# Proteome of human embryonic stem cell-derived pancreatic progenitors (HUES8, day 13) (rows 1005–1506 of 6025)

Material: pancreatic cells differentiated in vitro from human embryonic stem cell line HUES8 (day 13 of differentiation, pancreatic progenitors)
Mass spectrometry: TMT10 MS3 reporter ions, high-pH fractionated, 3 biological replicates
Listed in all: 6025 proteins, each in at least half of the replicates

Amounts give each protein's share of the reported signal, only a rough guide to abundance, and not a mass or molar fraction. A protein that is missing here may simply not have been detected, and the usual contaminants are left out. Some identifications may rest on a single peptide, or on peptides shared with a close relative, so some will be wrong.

CDK1 (Cyclin-dependent kinase 1): 0.019%; CAD (Multifunctional protein CAD): 0.019%; PHF6 (PHD finger protein 6): 0.019%; H1FX: 0.019%; SNRNP40 (U5 small nuclear ribonucleoprotein 40 kDa protein): 0.019%; RPL22 (Large ribosomal subunit protein eL22): 0.019%; ACTB (Actin, cytoplasmic 1): 0.019%; PLAA (Phospholipase A-2-activating protein): 0.019%; NSFL1C (NSFL1 cofactor p47): 0.019%; APOE (Apolipoprotein E): 0.019%; CIAPIN1 (Anamorsin): 0.019%; GPX4 (Phospholipid hydroperoxide glutathione peroxidase GPX4): 0.019%; OAT (Ornithine aminotransferase, mitochondrial): 0.019%; CARM1 (Histone-arginine methyltransferase CARM1): 0.019%; LGALS3 (Galectin-3): 0.019%; GSTK1 (Glutathione S-transferase kappa 1): 0.019%; PDAP1 (28 kDa heat- and acid-stable phosphoprotein): 0.019%; ZRANB2 (Zinc finger Ran-binding domain-containing protein 2): 0.019%.
PSMD8 (26S proteasome non-ATPase regulatory subunit 8): 0.019%; PSMB4 (Proteasome subunit beta type-4): 0.019%; NAE1 (NEDD8-activating enzyme E1 regulatory subunit): 0.019%; EWSR1 (RNA-binding protein EWS): 0.019%; PLBD2 (Putative phospholipase B-like 2): 0.019%; PSME3 (Proteasome activator complex subunit 3): 0.019%; COX5B (Cytochrome c oxidase subunit 5B, mitochondrial): 0.019%; HMGN1 (Non-histone chromosomal protein HMG-14): 0.019%; SNX2 (Sorting nexin-2): 0.019%; NOLC1 (Nucleolar and coiled-body phosphoprotein 1): 0.018%; PPIH (Peptidyl-prolyl cis-trans isomerase H): 0.018%; LRRC40 (Leucine-rich repeat-containing protein 40): 0.018%; UFL1 (E3 UFM1-protein ligase 1): 0.018%; SCARB2 (Lysosome membrane protein 2): 0.018%; STOML2 (Stomatin-like protein 2, mitochondrial): 0.018%; UFC1 (Ubiquitin-fold modifier-conjugating enzyme 1): 0.018%; EIF2A (Eukaryotic translation initiation factor 2A): 0.018%; USP47 (Ubiquitin carboxyl-terminal hydrolase 47): 0.018%.
AP2M1 (AP-2 complex subunit mu): 0.018%; AGPS (Alkyldihydroxyacetonephosphate synthase, peroxisomal): 0.018%; RPS26 (Small ribosomal subunit protein eS26): 0.018%; PUM1 (Pumilio homolog 1): 0.018%; MYOF (Myoferlin): 0.018%; NUP214 (Nuclear pore complex protein Nup214): 0.018%; COPS2 (COP9 signalosome complex subunit 2): 0.018%; DCXR (L-xylulose reductase): 0.018%; TMED10 (Transmembrane emp24 domain-containing protein 10): 0.018%; SNX12 (Sorting nexin-12): 0.018%; AP1G1 (AP-1 complex subunit gamma-1): 0.018%; UBTF (Nucleolar transcription factor 1): 0.018%; NXN (Nucleoredoxin): 0.018%; NDUFS1 (NADH-ubiquinone oxidoreductase 75 kDa subunit, mitochondrial): 0.018%; ARPC4-TTLL3: 0.018%; DOCK7 (Dedicator of cytokinesis protein 7): 0.018%; FMR1 (Fragile X messenger ribonucleoprotein 1): 0.018%; NAPA (Alpha-soluble NSF attachment protein): 0.018%.
ASNS (Asparagine synthetase [glutamine-hydrolyzing]): 0.018%; RAB6A (Ras-related protein Rab-6A): 0.018%; RCC1 (Regulator of chromosome condensation): 0.018%; RAB10 (Ras-related protein Rab-10): 0.018%; CPD (Carboxypeptidase D): 0.018%; ADSS: 0.018%; NEK9 (Serine/threonine-protein kinase Nek9): 0.017%; CNBP (CCHC-type zinc finger nucleic acid binding protein): 0.017%; HSD17B10 (3-hydroxyacyl-CoA dehydrogenase type-2): 0.017%; SDF4 (45 kDa calcium-binding protein): 0.017%; MESDC2: 0.017%; CHERP (Calcium homeostasis endoplasmic reticulum protein): 0.017%; ALDH16A1 (Aldehyde dehydrogenase family 16 member A1): 0.017%; VDAC3 (Non-selective voltage-gated ion channel VDAC3): 0.017%; MTPN (Myotrophin): 0.017%; NXF1 (Nuclear RNA export factor 1): 0.017%; ADRM1 (Proteasomal ubiquitin receptor ADRM1): 0.017%; SH3BGRL (Adapter SH3BGRL): 0.017%.
NUP133 (Nuclear pore complex protein Nup133): 0.017%; NUP155 (Nuclear pore complex protein Nup155): 0.017%; ATP2A2 (Sarcoplasmic/endoplasmic reticulum calcium ATPase 2): 0.017%; MTAP (S-methyl-5'-thioadenosine phosphorylase): 0.017%; CDC73 (Parafibromin): 0.017%; TPP1 (Tripeptidyl-peptidase 1): 0.017%; SF3A2 (Splicing factor 3A subunit 2): 0.017%; PGRMC1 (Membrane-associated progesterone receptor component 1): 0.017%; AHSA1 (Activator of 90 kDa heat shock protein ATPase homolog 1): 0.017%; KIF13B (Kinesin-like protein KIF13B): 0.017%; SH3GL1 (Endophilin-A2): 0.017%; HDGFRP2: 0.017%; UMPS (Uridine 5'-monophosphate synthase): 0.017%; CTSZ (Cathepsin Z): 0.017%; ITGAV (Integrin alpha-V): 0.017%; CLINT1 (Clathrin interactor 1): 0.017%; TWF2 (Twinfilin-2): 0.017%; RAB3GAP2 (Rab3 GTPase-activating protein non-catalytic subunit): 0.017%.
STAU1 (Double-stranded RNA-binding protein Staufen homolog 1): 0.017%; NEDD8-MDP1: 0.017%; COPS6 (COP9 signalosome complex subunit 6): 0.017%; PSMD12 (26S proteasome non-ATPase regulatory subunit 12): 0.017%; ATP6V1B2 (V-type proton ATPase subunit B, brain isoform): 0.017%; PRPS1 (Ribose-phosphate pyrophosphokinase 1): 0.017%; YKT6 (Synaptobrevin homolog YKT6): 0.017%; TOP2A (DNA topoisomerase 2-alpha): 0.017%; OXSR1 (Serine/threonine-protein kinase OSR1): 0.017%; MRE11A: 0.016%; PTPN11 (Tyrosine-protein phosphatase non-receptor type 11): 0.016%; GNAI2 (Guanine nucleotide-binding protein G(i) subunit alpha-2): 0.016%; RBM26 (RNA-binding protein 26): 0.016%; PBRM1 (Protein polybromo-1): 0.016%; EPCAM (Epithelial cell adhesion molecule): 0.016%; MTA1 (Metastasis-associated protein MTA1): 0.016%; VPS4B (Vacuolar protein sorting-associated protein 4B): 0.016%; CDC42BPB (Serine/threonine-protein kinase MRCK beta): 0.016%.
UBE2M (NEDD8-conjugating enzyme Ubc12): 0.016%; SFXN1 (Sideroflexin-1): 0.016%; DSG2 (Desmoglein-2): 0.016%; ILKAP (Integrin-linked kinase-associated serine/threonine phosphatase 2C): 0.016%; AIP (AH receptor-interacting protein): 0.016%; CTPS2 (CTP synthase 2): 0.016%; NOP58 (Nucleolar protein 58): 0.016%; PROSC: 0.016%; ENY2 (Transcription and mRNA export factor ENY2): 0.016%; ATP6V1E1 (V-type proton ATPase subunit E 1): 0.016%; UBE2D3 (Ubiquitin-conjugating enzyme E2 D3): 0.016%; MYO1C (Unconventional myosin-Ic): 0.016%; SEC24C (Protein transport protein Sec24C): 0.016%; HN1: 0.016%; FKBP2 (Peptidyl-prolyl cis-trans isomerase FKBP2): 0.016%; ZNF638 (Zinc finger protein 638): 0.016%; WDR61: 0.016%; IMPA1 (Inositol monophosphatase 1): 0.016%.
APOA1BP: 0.016%; G3BP2 (Ras GTPase-activating protein-binding protein 2): 0.016%; CARS: 0.016%; ADNP (Activity-dependent neuroprotector homeobox protein): 0.016%; DUT (Deoxyuridine 5'-triphosphate nucleotidohydrolase, mitochondrial): 0.016%; AKR7A2 (Aflatoxin B1 aldehyde reductase member 2): 0.016%; LIG3 (DNA ligase 3): 0.016%; CENPV (Centromere protein V): 0.016%; SUPT6H (Transcription elongation factor SPT6): 0.016%; LAMA5 (Laminin subunit alpha-5): 0.016%; SF3B5 (Splicing factor 3B subunit 5): 0.016%; PFDN2 (Prefoldin subunit 2): 0.016%; ACP1 (Low molecular weight phosphotyrosine protein phosphatase): 0.016%; HIBCH (3-hydroxyisobutyryl-CoA hydrolase, mitochondrial): 0.016%; CSTF2T (Cleavage stimulation factor subunit 2 tau variant): 0.016%; PPP1R7 (Protein phosphatase 1 regulatory subunit 7): 0.016%; PITPNA (Phosphatidylinositol transfer protein alpha isoform): 0.016%; EDF1 (Endothelial differentiation-related factor 1): 0.016%.
HDGFRP3: 0.016%; PITRM1 (Presequence protease, mitochondrial): 0.016%; CCDC124 (Coiled-coil domain-containing protein 124): 0.016%; DDX21 (Nucleolar RNA helicase 2): 0.016%; PPP2CA (Serine/threonine-protein phosphatase 2A catalytic subunit alpha isoform): 0.016%; IDI1 (Isopentenyl-diphosphate Delta-isomerase 1): 0.016%; KIF2A (Kinesin-like protein KIF2A): 0.016%; NAGK (N-acetyl-D-glucosamine kinase): 0.015%; HNRNPH2 (Heterogeneous nuclear ribonucleoprotein H2): 0.015%; FTO (Alpha-ketoglutarate-dependent dioxygenase FTO): 0.015%; RAI14 (Ankycorbin): 0.015%; SEC13 (Protein SEC13 homolog): 0.015%; ZNF326 (DBIRD complex subunit ZNF326): 0.015%; ILK (Scaffold protein ILK): 0.015%; RTF1 (RNA polymerase-associated protein RTF1 homolog): 0.015%; PRPF31 (U4/U6 small nuclear ribonucleoprotein Prp31): 0.015%; CCBL2: 0.015%; PGM2 (Phosphopentomutase): 0.015%.
SMARCC2 (SWI/SNF complex subunit SMARCC2): 0.015%; PSME2 (Proteasome activator complex subunit 2): 0.015%; TMA7 (Translation machinery-associated protein 7): 0.015%; RBM22 (Pre-mRNA-splicing factor RBM22): 0.015%; FLOT1 (Flotillin-1): 0.015%; TUBB8 (Tubulin beta-8 chain): 0.015%; CHORDC1 (Cysteine and histidine-rich domain-containing protein 1): 0.015%; ZNF207 (BUB3-interacting and GLEBS motif-containing protein ZNF207): 0.015%; PDXDC1 (Pyridoxal-dependent decarboxylase domain-containing protein 1): 0.015%; ECI1 (Enoyl-CoA delta isomerase 1, mitochondrial): 0.015%; CAPZA2 (F-actin-capping protein subunit alpha-2): 0.015%; ACAT1 (Acetyl-CoA acetyltransferase, mitochondrial): 0.015%; PPA2 (Inorganic pyrophosphatase 2, mitochondrial): 0.015%; RNF20 (E3 ubiquitin-protein ligase BRE1A): 0.015%; NUP50 (Nuclear pore complex protein Nup50): 0.015%; ARF5 (ADP-ribosylation factor 5): 0.015%; UBLCP1 (Ubiquitin-like domain-containing CTD phosphatase 1): 0.015%; DFFA (DNA fragmentation factor subunit alpha): 0.015%.
DKC1 (H/ACA ribonucleoprotein complex subunit DKC1): 0.015%; ZFR (Zinc finger RNA-binding protein): 0.015%; BANF1 (Barrier-to-autointegration factor): 0.015%; TFAM (Transcription factor A, mitochondrial): 0.015%; DHX30 (ATP-dependent RNA helicase DHX30): 0.015%; CPVL (Probable serine carboxypeptidase CPVL): 0.015%; LSM4 (U6 snRNA-associated Sm-like protein LSm4): 0.015%; LUC7L (Putative RNA-binding protein Luc7-like 1): 0.015%; GRHPR (Glyoxylate reductase/hydroxypyruvate reductase): 0.015%; STXBP2 (Syntaxin-binding protein 2): 0.015%; CMPK1 (UMP-CMP kinase): 0.015%; TNKS1BP1 (182 kDa tankyrase-1-binding protein): 0.015%; TPD52L2 (Tumor protein D54): 0.015%; FLII (Protein flightless-1 homolog): 0.015%; TFRC (Transferrin receptor protein 1): 0.015%; SF3B6 (Splicing factor 3B subunit 6): 0.015%; PTK7 (Inactive tyrosine-protein kinase 7): 0.015%; FKBP9 (Peptidyl-prolyl cis-trans isomerase FKBP9): 0.015%.
PRKAR1A (cAMP-dependent protein kinase type I-alpha regulatory subunit): 0.015%; VTA1 (Vacuolar protein sorting-associated protein VTA1 homolog): 0.015%; ATOX1 (Copper transport protein ATOX1): 0.015%; CSNK2B (Casein kinase II subunit beta): 0.015%; TPD52 (Tumor protein D52): 0.015%; DST (Dystonin): 0.015%; SUPT5H (Transcription elongation factor SPT5): 0.014%; RPRD1B (Regulation of nuclear pre-mRNA domain-containing protein 1B): 0.014%; LUZP1 (Leucine zipper protein 1): 0.014%; CRK (Adapter molecule crk): 0.014%; HAGH (Hydroxyacylglutathione hydrolase, mitochondrial): 0.014%; EXOC7 (Exocyst complex component 7): 0.014%; COX4I1 (Cytochrome c oxidase subunit 4 isoform 1, mitochondrial): 0.014%; VPS52 (Vacuolar protein sorting-associated protein 52 homolog): 0.014%; CRABP2 (Cellular retinoic acid-binding protein 2): 0.014%; ASH2L (Set1/Ash2 histone methyltransferase complex subunit ASH2): 0.014%; FUCA1 (Tissue alpha-L-fucosidase): 0.014%; XPO7 (Exportin-7): 0.014%.
COPE (Coatomer subunit epsilon): 0.014%; SEC23IP (SEC23-interacting protein): 0.014%; FERMT2 (Fermitin family homolog 2): 0.014%; ACOT9 (Acyl-coenzyme A thioesterase 9, mitochondrial): 0.014%; PLCG1 (1-phosphatidylinositol 4,5-bisphosphate phosphodiesterase gamma-1): 0.014%; RPS28 (Small ribosomal subunit protein eS28): 0.014%; RNPS1 (RNA-binding protein with serine-rich domain 1): 0.014%; NIT2 (Omega-amidase NIT2): 0.014%; DYNLL1 (Dynein light chain 1, cytoplasmic): 0.014%; EIF3K (Eukaryotic translation initiation factor 3 subunit K): 0.014%; PLOD3 (Multifunctional procollagen lysine hydroxylase and glycosyltransferase LH3): 0.014%; MICAL1 ([F-actin]-monooxygenase MICAL1): 0.014%; H1F0: 0.014%; TTC1 (Tetratricopeptide repeat protein 1): 0.014%; ACAA1 (3-ketoacyl-CoA thiolase, peroxisomal): 0.014%; NRD1: 0.014%; FBLIM1 (Filamin-binding LIM protein 1): 0.014%; ARID3A (AT-rich interactive domain-containing protein 3A): 0.014%.
SUCLG2 (Succinate--CoA ligase [GDP-forming] subunit beta, mitochondrial): 0.014%; NCOA5 (Nuclear receptor coactivator 5): 0.014%; LMCD1 (LIM and cysteine-rich domains protein 1): 0.014%; PIP4K2C (Phosphatidylinositol 5-phosphate 4-kinase type-2 gamma): 0.014%; FAM50A (Protein FAM50A): 0.014%; P4HA2 (Prolyl 4-hydroxylase subunit alpha-2): 0.014%; TFG (Protein TFG): 0.014%; AFG3L2 (Mitochondrial inner membrane m-AAA protease component AFG3L2): 0.014%; AASDHPPT (L-aminoadipate-semialdehyde dehydrogenase-phosphopantetheinyl transferase): 0.014%; PBDC1 (Protein PBDC1): 0.014%; PDLIM5 (PDZ and LIM domain protein 5): 0.014%; BTF3 (Transcription factor BTF3): 0.014%; GCA (Grancalcin): 0.014%; PTPN23 (Tyrosine-protein phosphatase non-receptor type 23): 0.014%; CARHSP1 (Calcium-regulated heat-stable protein 1): 0.014%; SLIRP (SRA stem-loop-interacting RNA-binding protein, mitochondrial): 0.014%; BUD31 (Protein BUD31 homolog): 0.014%; GLS (Glutaminase kidney isoform, mitochondrial): 0.014%.
CRTAP (Cartilage-associated protein): 0.014%; SNX1 (Sorting nexin-1): 0.014%; HMGN2 (Non-histone chromosomal protein HMG-17): 0.014%; SPINK1 (Serine protease inhibitor Kazal-type 1): 0.014%; RPL37A (Large ribosomal subunit protein eL43): 0.014%; KDM3B (Lysine-specific demethylase 3B): 0.014%; ATAD3A (ATPase family AAA domain-containing protein 3A): 0.014%; MAT2B (Methionine adenosyltransferase 2 subunit beta): 0.014%; MVD (Diphosphomevalonate decarboxylase): 0.014%; NCBP1 (Nuclear cap-binding protein subunit 1): 0.014%; RPL14 (Large ribosomal subunit protein eL14): 0.014%; RAE1 (mRNA export factor RAE1): 0.014%; COPS5 (COP9 signalosome complex subunit 5): 0.014%; TUBB6 (Tubulin beta-6 chain): 0.014%; NLN (Neurolysin, mitochondrial): 0.014%; SLC25A1 (Tricarboxylate transport protein, mitochondrial): 0.014%; GBA: 0.014%; LSM8 (U6 snRNA-associated Sm-like protein LSm8): 0.014%.
TRMT10C (tRNA methyltransferase 10 homolog C): 0.014%; THUMPD1 (THUMP domain-containing protein 1): 0.014%; GNAS: 0.014%; FKBP8 (Peptidyl-prolyl cis-trans isomerase FKBP8): 0.014%; NUDT9 (ADP-ribose pyrophosphatase, mitochondrial): 0.014%; METAP1 (Methionine aminopeptidase 1): 0.014%; ADD1 (Alpha-adducin): 0.013%; ASNA1: 0.013%; PPP2R4: 0.013%; DIABLO (Diablo IAP-binding mitochondrial protein): 0.013%; CASP6 (Caspase-6): 0.013%; UBA3 (NEDD8-activating enzyme E1 catalytic subunit): 0.013%; GOLGA2 (Golgin subfamily A member 2): 0.013%; LAMB2 (Laminin subunit beta-2): 0.013%; EIF3G (Eukaryotic translation initiation factor 3 subunit G): 0.013%; MMP14 (Matrix metalloproteinase-14): 0.013%; PYGL (Glycogen phosphorylase, liver form): 0.013%; EIF4G3 (Eukaryotic translation initiation factor 4 gamma 3): 0.013%.
HEBP2 (Heme-binding protein 2): 0.013%; MCTS1 (Malignant T-cell-amplified sequence 1): 0.013%; QDPR (Dihydropteridine reductase): 0.013%; NMT1 (Glycylpeptide N-tetradecanoyltransferase 1): 0.013%; SART1 (U4/U6.U5 tri-snRNP-associated protein 1): 0.013%; CD2AP (CD2-associated protein): 0.013%; WDR5 (WD repeat-containing protein 5): 0.013%; NHP2L1: 0.013%; RPS15 (Small ribosomal subunit protein uS19): 0.013%; KATNAL2 (Katanin p60 ATPase-containing subunit A-like 2): 0.013%; CDK5RAP3 (CDK5 regulatory subunit-associated protein 3): 0.013%; HSP90AB2P (Putative heat shock protein HSP 90-beta 2): 0.013%; ATP5H: 0.013%; FAU (Ubiquitin-like FUBI-ribosomal protein eS30 fusion protein): 0.013%; TRNT1 (CCA tRNA nucleotidyltransferase 1, mitochondrial): 0.013%; CORO7 (Coronin-7): 0.013%; CAPNS1 (Calpain small subunit 1): 0.013%; DDX18 (ATP-dependent RNA helicase DDX18): 0.013%.
SEC22B (Vesicle-trafficking protein SEC22b): 0.013%; RSF1 (Remodeling and spacing factor 1): 0.013%; CDK11B (Cyclin-dependent kinase 11B): 0.013%; WDR18 (WD repeat-containing protein 18): 0.013%; UFD1L: 0.013%; GNL1 (Guanine nucleotide-binding protein-like 1): 0.013%; FAM49B: 0.013%; CSTF3 (Cleavage stimulation factor subunit 3): 0.013%; SPATS2L (SPATS2-like protein): 0.013%; EXOC4 (Exocyst complex component 4): 0.013%; NANS (N-acetylneuraminate-9-phosphate synthase): 0.013%; ACP2 (Lysosomal acid phosphatase): 0.013%; CMAS (N-acylneuraminate cytidylyltransferase): 0.013%; AKAP12 (A-kinase anchor protein 12): 0.013%; BPNT1 (3'(2'),5'-bisphosphate nucleotidase 1): 0.013%; RPA3 (Replication protein A 14 kDa subunit): 0.013%; STRBP (Spermatid perinuclear RNA-binding protein): 0.013%; TIPRL (TIP41-like protein): 0.013%.
RAB14 (Ras-related protein Rab-14): 0.013%; MDN1 (Midasin): 0.013%; GSTM2 (Glutathione S-transferase Mu 2): 0.013%; M6PR (Cation-dependent mannose-6-phosphate receptor): 0.013%; AIMP2 (Aminoacyl tRNA synthase complex-interacting multifunctional protein 2): 0.013%; BAG6 (Large proline-rich protein BAG6): 0.013%; ACOT13 (Acyl-coenzyme A thioesterase 13): 0.013%; ARMT1 (Damage-control phosphatase ARMT1): 0.013%; HK2 (Hexokinase-2): 0.013%; SH3GLB1 (Endophilin-B1): 0.013%; UCHL5 (Ubiquitin carboxyl-terminal hydrolase isozyme L5): 0.013%; ATP2B1 (Plasma membrane calcium-transporting ATPase 1): 0.013%; PPME1 (Protein phosphatase methylesterase 1): 0.012%; ENO2 (Gamma-enolase): 0.012%; RBM3 (RNA-binding protein 3): 0.012%; CSRP1 (Cysteine and glycine-rich protein 1): 0.012%; XPO5 (Exportin-5): 0.012%; CHMP1B (Charged multivesicular body protein 1b): 0.012%.
CTR9 (RNA polymerase-associated protein CTR9 homolog): 0.012%; ME2 (NAD-dependent malic enzyme, mitochondrial): 0.012%; SH3GLB2 (Endophilin-B2): 0.012%; HMGA2 (High mobility group protein HMGI-C): 0.012%; CETN2 (Centrin-2): 0.012%; NT5DC1 (5'-nucleotidase domain-containing protein 1): 0.012%; SRRM2 (Serine/arginine repetitive matrix protein 2): 0.012%; RPS6KA1 (Ribosomal protein S6 kinase alpha-1): 0.012%; NDUFS3 (NADH dehydrogenase [ubiquinone] iron-sulfur protein 3, mitochondrial): 0.012%; EIF3H (Eukaryotic translation initiation factor 3 subunit H): 0.012%; ARHGEF1 (Rho guanine nucleotide exchange factor 1): 0.012%; RNMT (mRNA cap guanine-N(7) methyltransferase): 0.012%; GALNT2 (Polypeptide N-acetylgalactosaminyltransferase 2): 0.012%; ECH1 (Delta(3,5)-Delta(2,4)-dienoyl-CoA isomerase, mitochondrial): 0.012%; KIF1A (Kinesin-like protein KIF1A): 0.012%; GORASP2 (Golgi reassembly-stacking protein 2): 0.012%; DIS3 (Exosome complex exonuclease RRP44): 0.012%; DDOST (Dolichyl-diphosphooligosaccharide--protein glycosyltransferase 48 kDa subunit): 0.012%.
ZC3H18 (Zinc finger CCCH domain-containing protein 18): 0.012%; RBM10: 0.012%; GTF2F2 (General transcription factor IIF subunit 2): 0.012%; MTA2 (Metastasis-associated protein MTA2): 0.012%; LMAN1 (Protein ERGIC-53): 0.012%; LSS (Lanosterol synthase): 0.012%; ADSL (Adenylosuccinate lyase): 0.012%; RTCA (RNA 3'-terminal phosphate cyclase): 0.012%; CSTF1 (Cleavage stimulation factor subunit 1): 0.012%; UBE2V2 (Ubiquitin-conjugating enzyme E2 variant 2): 0.012%; CHAMP1 (Chromosome alignment-maintaining phosphoprotein 1): 0.012%; MT-CO2 (Cytochrome c oxidase subunit 2): 0.012%; GSTA1 (Glutathione S-transferase A1): 0.012%; MUT: 0.012%; TM9SF3 (Transmembrane 9 superfamily member 3): 0.012%; PDCD11 (Protein RRP5 homolog): 0.012%; ARHGEF2 (Rho guanine nucleotide exchange factor 2): 0.012%; SRC (Proto-oncogene tyrosine-protein kinase Src): 0.012%.
ZYX (Zyxin): 0.012%; POR (NADPH--cytochrome P450 reductase): 0.012%; SDF2 (Stromal cell-derived factor 2): 0.012%; RBBP4 (Histone-binding protein RBBP4): 0.012%; RABGAP1 (Rab GTPase-activating protein 1): 0.012%; PCYT2 (Ethanolamine-phosphate cytidylyltransferase): 0.012%; APMAP (Adipocyte plasma membrane-associated protein): 0.012%; LMAN2 (Vesicular integral-membrane protein VIP36): 0.012%; VPS26A (Vacuolar protein sorting-associated protein 26A): 0.012%; PAF1 (RNA polymerase II-associated factor 1 homolog): 0.012%; PGP (Glycerol-3-phosphate phosphatase): 0.012%; HTATSF1 (17S U2 SnRNP complex component HTATSF1): 0.012%; PEA15 (Astrocytic phosphoprotein PEA-15): 0.012%; CTNNBL1 (Beta-catenin-like protein 1): 0.012%; PAIP1 (Polyadenylate-binding protein-interacting protein 1): 0.012%; BZW2 (eIF5-mimic protein 1): 0.012%; NSDHL (Sterol-4-alpha-carboxylate 3-dehydrogenase, decarboxylating): 0.012%; RPAP3 (RNA polymerase II-associated protein 3): 0.012%.
ALDH4A1 (Delta-1-pyrroline-5-carboxylate dehydrogenase, mitochondrial): 0.012%; ACBD3 (Golgi resident protein GCP60): 0.012%; EIF4A2 (Eukaryotic initiation factor 4A-II): 0.012%; DPY30 (Protein dpy-30 homolog): 0.012%; GNB2 (Guanine nucleotide-binding protein G(I)/G(S)/G(T) subunit beta-2): 0.012%; TRA2A (Transformer-2 protein homolog alpha): 0.012%; CTBP1 (C-terminal-binding protein 1): 0.012%; CLASP1 (CLIP-associating protein 1): 0.012%; TSTA3: 0.012%; TOMM34 (Mitochondrial import receptor subunit TOM34): 0.012%; SYMPK (Symplekin): 0.012%; CASP3 (Caspase-3): 0.011%; TST (Thiosulfate sulfurtransferase): 0.011%; SNRPF (Small nuclear ribonucleoprotein F): 0.011%; EIF6 (Eukaryotic translation initiation factor 6): 0.011%; ATP6V0D1 (V-type proton ATPase subunit d 1): 0.011%; ERAP1 (Endoplasmic reticulum aminopeptidase 1): 0.011%; ANKFY1 (Rabankyrin-5): 0.011%.
USP11 (Ubiquitin carboxyl-terminal hydrolase 11): 0.011%; PLRG1 (Pleiotropic regulator 1): 0.011%; PPP6C (Serine/threonine-protein phosphatase 6 catalytic subunit): 0.011%; CPSF1 (Cleavage and polyadenylation specificity factor subunit 1): 0.011%; HPRT1 (Hypoxanthine-guanine phosphoribosyltransferase): 0.011%; STRN4 (Striatin-4): 0.011%; PDIA5 (Protein disulfide-isomerase A5): 0.011%; WNK2 (Serine/threonine-protein kinase WNK2): 0.011%; MYL1 (Myosin light chain 1/3, skeletal muscle isoform): 0.011%; MANBA (Beta-mannosidase): 0.011%; WBP11 (WW domain-binding protein 11): 0.011%; GALE (UDP-glucose 4-epimerase): 0.011%; FKBP1A (Peptidyl-prolyl cis-trans isomerase FKBP1A): 0.011%; ARPC5L (Actin-related protein 2/3 complex subunit 5-like protein): 0.011%; ABCD3 (ATP-binding cassette sub-family D member 3): 0.011%; NAA50 (N-alpha-acetyltransferase 50): 0.011%; SEPHS1 (Selenide, water dikinase 1): 0.011%; SNRPC (U1 small nuclear ribonucleoprotein C): 0.011%.
CBR1 (Carbonyl reductase [NADPH] 1): 0.011%; SLC2A3 (Solute carrier family 2, facilitated glucose transporter member 3): 0.011%; UBE2O ((E3-independent) E2 ubiquitin-conjugating enzyme): 0.011%; SERPINB6 (Serpin B6): 0.011%; UBXN1 (UBX domain-containing protein 1): 0.011%; CLTB (Clathrin light chain B): 0.011%; PDS5B (Sister chromatid cohesion protein PDS5 homolog B): 0.011%; AP3D1 (AP-3 complex subunit delta-1): 0.011%; DDAH1 (N(G),N(G)-dimethylarginine dimethylaminohydrolase 1): 0.011%; EIF1 (Eukaryotic translation initiation factor 1): 0.011%; CCDC58: 0.011%; SRSF11 (Serine/arginine-rich splicing factor 11): 0.011%; BAX (Apoptosis regulator BAX): 0.011%; POLR2E (DNA-directed RNA polymerases I, II, and III subunit RPABC1): 0.011%; CUL1 (Cullin-1): 0.011%; HAT1 (Histone acetyltransferase type B catalytic subunit): 0.011%; ASPH (Aspartyl/asparaginyl beta-hydroxylase): 0.011%; TUBB2B (Tubulin beta-2B chain): 0.011%.
CHID1 (Chitinase domain-containing protein 1): 0.011%; PSMD9 (26S proteasome non-ATPase regulatory subunit 9): 0.011%; RALA (Ras-related protein Ral-A): 0.011%; UBE3A (Ubiquitin-protein ligase E3A): 0.011%; ENSA (Alpha-endosulfine): 0.011%; SDHB (Succinate dehydrogenase [ubiquinone] iron-sulfur subunit, mitochondrial): 0.011%; SBDS (Ribosome maturation protein SBDS): 0.011%; PCYOX1 (Prenylcysteine oxidase 1): 0.011%; ANXA7 (Annexin A7): 0.011%; COPZ1 (Coatomer subunit zeta-1): 0.011%; CROCC (Rootletin): 0.011%; OGT (UDP-N-acetylglucosamine--peptide N-acetylglucosaminyltransferase 110 kDa subunit): 0.011%; SLC25A5 (ADP/ATP translocase 2): 0.011%; ALYREF (THO complex subunit 4): 0.011%; CNPY3 (Protein canopy homolog 3): 0.011%; PGAM5 (Serine/threonine-protein phosphatase PGAM5, mitochondrial): 0.011%; DAZAP1 (DAZ-associated protein 1): 0.011%; DLST (Dihydrolipoyllysine-residue succinyltransferase component of 2-oxoglutarate dehydrogenase complex, mitochondrial): 0.011%.
PICALM (Phosphatidylinositol-binding clathrin assembly protein): 0.011%; NENF (Neudesin): 0.011%; KIF11 (Kinesin-like protein KIF11): 0.011%; NUP153 (Nuclear pore complex protein Nup153): 0.011%; ERC1 (ELKS/Rab6-interacting/CAST family member 1): 0.011%; RSL1D1 (Ribosomal L1 domain-containing protein 1): 0.011%; CAPN2 (Calpain-2 catalytic subunit): 0.011%; PDLIM7 (PDZ and LIM domain protein 7): 0.011%; POGZ (Pogo transposable element with ZNF domain): 0.011%; ZC3H14 (Zinc finger CCCH domain-containing protein 14): 0.011%; SREK1 (Splicing regulatory glutamine/lysine-rich protein 1): 0.011%; PMPCA (Mitochondrial-processing peptidase subunit alpha): 0.011%; DDT (D-dopachrome decarboxylase): 0.011%; SRM (Spermidine synthase): 0.011%; LLGL1 (Lethal(2) giant larvae protein homolog 1): 0.011%; NDUFV1 (NADH dehydrogenase [ubiquinone] flavoprotein 1, mitochondrial): 0.011%; MKI67 (Proliferation marker protein Ki-67): 0.011%; ESRP1 (Epithelial splicing regulatory protein 1): 0.011%.
RAB18 (Ras-related protein Rab-18): 0.011%; NRAS (GTPase NRas): 0.011%; TSNAX (Translin-associated protein X): 0.011%; RANBP3 (Ran-binding protein 3): 0.011%; RBM15 (RNA-binding protein 15): 0.011%; RUFY1 (RUN and FYVE domain-containing protein 1): 0.011%; PRPF4B: 0.011%; CRABP1 (Cellular retinoic acid-binding protein 1): 0.011%; ALDH1B1 (Aldehyde dehydrogenase X, mitochondrial): 0.011%; PIN1 (Peptidyl-prolyl cis-trans isomerase NIMA-interacting 1): 0.011%; PPAT (Amidophosphoribosyltransferase): 0.011%; PPM1B (Protein phosphatase 1B): 0.01%; POFUT2 (GDP-fucose protein O-fucosyltransferase 2): 0.01%; RAB1B (Ras-related protein Rab-1B): 0.01%; FARP1 (FERM, ARHGEF and pleckstrin domain-containing protein 1): 0.01%; SNX3 (Sorting nexin-3): 0.01%.